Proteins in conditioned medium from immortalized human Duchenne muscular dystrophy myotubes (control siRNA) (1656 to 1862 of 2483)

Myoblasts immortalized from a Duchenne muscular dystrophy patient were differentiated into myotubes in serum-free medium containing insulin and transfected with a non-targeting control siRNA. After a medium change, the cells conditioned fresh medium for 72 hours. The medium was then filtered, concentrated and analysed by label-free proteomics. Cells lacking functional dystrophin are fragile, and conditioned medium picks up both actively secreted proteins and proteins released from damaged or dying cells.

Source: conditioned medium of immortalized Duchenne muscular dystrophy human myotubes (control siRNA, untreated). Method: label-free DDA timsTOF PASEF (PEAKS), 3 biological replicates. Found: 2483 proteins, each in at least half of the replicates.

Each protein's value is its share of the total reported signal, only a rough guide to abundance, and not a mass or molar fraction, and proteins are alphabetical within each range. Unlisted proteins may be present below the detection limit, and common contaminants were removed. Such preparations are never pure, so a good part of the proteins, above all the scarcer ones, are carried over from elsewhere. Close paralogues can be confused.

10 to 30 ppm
AIP [O00170] — known location: cytoplasm
AKAP13 [Q12802] — known location: cytoplasm and cytosol
ANKRD1 [Q15327] — known location: nucleus
AP1S1 [P61966] — known location: Golgi and cytoplasmic vesicle membrane
APOBEC2 [Q9Y235]
APPL1 [Q9UKG1] — known location: early endosome membrane and nucleus
ARF5 [P84085] — known location: Golgi and cytoplasm
ATG3 [Q9NT62] — known location: cytoplasm
ATP6V1E2 [Q96A05]
CLIP1 [P30622] — known location: cytoplasm and cytoskeleton
COMT [P21964] — known location: cytoplasm and cell membrane
COPG2 [Q9UBF2] — known location: cytoplasm and cytosol
COX5B [P10606] — known location: mitochondrion
CPNE1 [Q99829] — known location: nucleus and cytoplasm
CRELD2 [Q6UXH1] — known location: endoplasmic reticulum
CRYZL1 [O95825] — known location: early endosome
CST6 [Q15828] — known location: secreted
DCTN4 [Q9UJW0] — known location: cytoplasm and cytoskeleton
EFEMP1 [Q12805] — known location: secreted and extracellular space
ENSA [O43768] — known location: cytoplasm
FMNL1 [O95466] — known location: cytoplasm and cell membrane
FXR2 [P51116] — known location: cytoplasm and cytoplasmic ribonucleoprotein granule
GCLM [P48507]
GNB4 [Q9HAV0]
GSTM1 [P09488] — known location: cytoplasm
H1-3 [P16402] — known location: nucleus and chromosome
HRC [P23327] — known location: sarcoplasmic reticulum lumen
HUWE1 [Q7Z6Z7] — known location: cytoplasm and nucleus
IAH1 [Q2TAA2]
IST1 [P53990] — known location: cytoplasmic vesicle and cytoplasm
LAMTOR1 [Q6IAA8] — known location: lysosome and late endosome membrane
LIN7C [Q9NUP9] — known location: cell membrane and basolateral cell membrane
LSM14A [Q8ND56] — known location: cytoplasm and p-body
LSM2 [Q9Y333] — known location: nucleus
LUZP1 [Q86V48] — known location: cytoplasm and cytoskeleton
MDK [P21741] — known location: secreted
MMP19 [Q99542] — known location: secreted and extracellular space
MRPL12 [P52815] — known location: mitochondrion
MT2A [P02795]
NHLRC2 [Q8NBF2] — known location: cytoplasm and cytosol
NHLRC3 [Q5JS37] — known location: secreted
NT5DC1 [Q5TFE4]
NUDT2 [P50583]
NUFIP2 [Q7Z417] — known location: nucleus and cytoplasm
OCIAD1 [Q9NX40] — known location: endosome
PAFAH1B3 [Q15102] — known location: cytoplasm
PAMR1 [Q6UXH9] — known location: secreted
PCNP [Q8WW12] — known location: nucleus
PDGFB [P01127] — known location: secreted
PDXP [Q96GD0] — known location: cytoplasm and cytosol
PHGDH [O43175]
PLXNA1 [Q9UIW2] — known location: cell membrane
PMM2 [O15305] — known location: cytoplasm
PPP6C [O00743] — known location: mitochondrion and cytoplasm
PRCP [P42785] — known location: lysosome
RABGAP1 [Q9Y3P9] — known location: cytoplasm and cytosol
RABGGTA [Q92696]
RASA1 [P20936] — known location: cytoplasm
RBM12 [Q9NTZ6] — known location: nucleus
RBM38 [Q9H0Z9] — known location: cytoplasm and cytosol
RCC1 [P18754] — known location: nucleus and chromosome
RNMT [O43148] — known location: nucleus
RPL28 [P46779] — known location: cytoplasm
RPS27 [P42677] — known location: cytoplasm and nucleus
SCP2 [P22307] — known location: peroxisome and cytoplasm
SEMA6B [Q9H3T3] — known location: cell membrane
SLC38A2 [Q96QD8] — known location: cell membrane
SNU13 [P55769] — known location: nucleus and nucleolus
SORD [Q00796] — known location: mitochondrion and cell projection
SRSF3 [P84103] — known location: nucleus and cytoplasm
STAMBP [O95630] — known location: nucleus and membrane
TENM3 [Q9P273] — known location: cell membrane and cell projection
THBS3 [P49746]
TNNI2 [P48788]
TOR1B [O14657] — known location: endoplasmic reticulum and nucleus
VCAM1 [P19320] — known location: cell membrane and secreted
VEGFA [P15692] — known location: cytoplasm and nucleus
WASHC2A [Q641Q2] — known location: early endosome membrane and cell membrane
WDR5 [P61964] — known location: nucleus
XPOT [O43592] — known location: nucleus and cytoplasm
YAP1 [P46937] — known location: cytoplasm and nucleus
ZNF207 [O43670] — known location: nucleus and chromosome

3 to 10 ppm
AASDHPPT [Q9NRN7] — known location: cytoplasm and cytosol
ADAM12 [O43184] — known location: cell membrane and secreted
ADPRH [P54922]
ALPK3 [Q96L96] — known location: nucleus
ARMCX3 [Q9UH62] — known location: mitochondrion and cytoplasm
ASL [P04424]
ATXN2L [Q8WWM7] — known location: membrane and cytoplasm
BCAS1 [O75363] — known location: cytoplasm
BPNT2 [Q9NX62] — known location: Golgi
BZW1 [Q7L1Q6]
CARNS1 [A5YM72]
CCS [O14618] — known location: cytoplasm
CDC5L [Q99459] — known location: nucleus and cytoplasm
CDH8 [P55286] — known location: cell membrane
CDK5RAP3 [Q96JB5] — known location: endoplasmic reticulum and cytoplasm
CELF2 [O95319] — known location: nucleus and cytoplasm
CEP170 [Q5SW79] — known location: cytoplasm and cytoskeleton
CHMP5 [Q9NZZ3] — known location: cytoplasm and cytosol
COL5A3 [P25940] — known location: secreted and extracellular space
COX5A [P20674] — known location: mitochondrion
CSRP3 [P50461] — known location: nucleus and cytoplasm
CUL1 [Q13616]
DDI2 [Q5TDH0] — known location: cytoplasm and cytosol
DERA [Q9Y315] — known location: cytoplasm and cytoplasmic granule
DLG1 [Q12959] — known location: cell membrane and basolateral cell membrane
DLST [P36957] — known location: mitochondrion and nucleus
DNAJB1 [P25685] — known location: cytoplasm and nucleus
DNAJC9 [Q8WXX5] — known location: nucleus and cytoplasm
DPH3 [Q96FX2] — known location: cytoplasm and nucleus
ECPAS [Q5VYK3] — known location: endoplasmic reticulum and endosome
ELAVL2 [Q12926]
ELOB [Q15370] — known location: nucleus
EML2 [O95834] — known location: cytoplasm and cytoskeleton
ENAH [Q8N8S7] — known location: cytoplasm and cytoskeleton
FAF1 [Q9UNN5] — known location: nucleus
FAHD2B [Q6P2I3] — known location: mitochondrion
FAM50A [Q14320] — known location: nucleus
FJX1 [Q86VR8] — known location: secreted
FOLR1 [P15328] — known location: cell membrane and apical cell membrane
FTO [Q9C0B1] — known location: nucleus and cytoplasm
GALM [Q96C23] — known location: cytoplasm
GALNT13 [Q8IUC8] — known location: Golgi
GDF15 [Q99988] — known location: secreted
GIGYF2 [Q6Y7W6]
GLA [P06280] — known location: lysosome
GOLGA4 [Q13439] — known location: cytoplasm and Golgi
GPC4 [O75487] — known location: cell membrane and secreted
HYPK [Q9NX55] — known location: nucleus and cytoplasm
IFITM3 [Q01628] — known location: cell membrane and late endosome membrane
IGFBP1 [P08833] — known location: secreted
ILK [Q13418] — known location: cell junction and focal adhesion
INPP4B [O15327]
ITGA4 [P13612] — known location: membrane
KIF2A [O00139] — known location: cytoplasm and cytoskeleton
KIFBP [Q96EK5] — known location: cytoplasm and cytoskeleton
KLC4 [Q9NSK0] — known location: cytoplasm and cytoskeleton
LAMTOR2 [Q9Y2Q5] — known location: late endosome membrane and lysosome
LIMCH1 [Q9UPQ0] — known location: cytoplasm and cytoskeleton
LSP1 [P33241] — known location: cell membrane
MACF1 [O94854] — known location: cytoplasm and cytoskeleton
MAN1A1 [P33908] — known location: Golgi
MAP1LC3A [Q9H492] — known location: cytoplasmic vesicle and autophagosome membrane
MCTS2 [A0A3B3IRV3] — known location: cytoplasm
METAP1 [P53582] — known location: cytoplasm
METRNL [Q641Q3] — known location: secreted
MFAP2 [P55001] — known location: secreted and extracellular space
MGAT2 [Q10469] — known location: Golgi
MMP15 [P51511] — known location: membrane
MOCS2 [O96007] — known location: cytoplasm and cytosol
MSRB3 [Q8IXL7] — known location: endoplasmic reticulum and mitochondrion
MYH13 [Q9UKX3] — known location: cytoplasm and myofibril
NAA15 [Q9BXJ9] — known location: cytoplasm and nucleus
NCBP1 [Q09161] — known location: nucleus and cytoplasm
NDUFS6 [O75380] — known location: mitochondrion
NEGR1 [Q7Z3B1] — known location: cell membrane
NEK9 [Q8TD19] — known location: cytoplasm and nucleus
NQO2 [P16083] — known location: cytoplasm
NUBP1 [P53384] — known location: cytoplasm and nucleus
PANK4 [Q9NVE7] — known location: cytoplasm
PDCL3 [Q9H2J4] — known location: cytoplasm and perinuclear region
PDGFRB [P09619] — known location: cell membrane and cytoplasmic vesicle
PFKP [Q01813] — known location: cytoplasm
PGRMC1 [O00264] — known location: microsome membrane and smooth endoplasmic reticulum membrane
PHYHD1 [Q5SRE7]
PIN4 [Q9Y237] — known location: nucleus and nucleolus
POFUT2 [Q9Y2G5] — known location: endoplasmic reticulum and Golgi
PPP1R18 [Q6NYC8] — known location: cytoplasm and cytoskeleton
PPP3CA [Q08209] — known location: cytoplasm and cell membrane
PRPS2 [P11908]
PSMF1 [Q92530] — known location: cytoplasm and endoplasmic reticulum
QKI [Q96PU8] — known location: nucleus and cytoplasm
RBP1 [P09455] — known location: cytoplasm and lipid droplet
REEP5 [Q00765] — known location: endoplasmic reticulum and sarcoplasmic reticulum membrane
RMDN3 [Q96TC7] — known location: mitochondrion and cytoplasm
RNASE4 [P34096] — known location: secreted
RPA3 [P35244] — known location: nucleus
RPE [Q96AT9]
RPL9 [P32969] — known location: cytoplasm
RRAS2 [P62070] — known location: cell membrane and Golgi
RSL1D1 [O76021] — known location: nucleus and nucleolus
SAFB [Q15424] — known location: nucleus
SCARB2 [Q14108] — known location: lysosome
SEC23B [Q15437] — known location: cytoplasmic vesicle and copii-coated vesicle membrane
SIRPG [Q9P1W8] — known location: membrane
SLTM [Q9NWH9] — known location: nucleus
SORBS1 [Q9BX66] — known location: cell junction and adherens junction
SORBS3 [O60504] — known location: cell junction and cytoplasm
SPATS2L [Q9NUQ6] — known location: cytoplasm and nucleus
SPPL2A [Q8TCT8] — known location: late endosome membrane and lysosome
SRPRA [P08240] — known location: endoplasmic reticulum
STAT2 [P52630] — known location: cytoplasm and nucleus
STAT3 [P40763] — known location: cytoplasm and nucleus
TJP1 [Q07157] — known location: cell membrane and cell junction
TNFRSF1A [P19438] — known location: cell membrane and Golgi
TRAPPC3 [O43617] — known location: Golgi and endoplasmic reticulum
TRNT1 [Q96Q11] — known location: mitochondrion and cytoplasm
TSPAN9 [O75954] — known location: membrane
UBE2A [P49459] — known location: late endosome and lysosome
UBXN1 [Q04323] — known location: cytoplasm
USP13 [Q92995] — known location: cytoplasm
VAMP2 [P63027] — known location: cytoplasmic vesicle and secretory vesicle
VAMP7 [P51809] — known location: cytoplasmic vesicle and secretory vesicle membrane
WDR12 [Q9GZL7] — known location: nucleus and nucleolus
YTHDF3 [Q7Z739] — known location: cytoplasm and cytosol
ZNRD2 [O60232] — known location: cytoplasm